**Homeobox protein Nkx-2.5 (Nkx2-5) in Rattus norvegicus**

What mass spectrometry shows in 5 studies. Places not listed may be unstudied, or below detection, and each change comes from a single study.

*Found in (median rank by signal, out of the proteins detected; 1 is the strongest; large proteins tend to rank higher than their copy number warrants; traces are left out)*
- heart: #2300 of 5300 (2 studies, 270 to 4300)
- atrial cardiomyocytes: #2700 of 4400 (1 study)
- primitive heart tube: #4100 of 7100 (1 study)

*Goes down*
- neonatal rat ventricular myocytes in culture | Tbx18 transduction vs GFP transduction | 1.3-fold (n=5)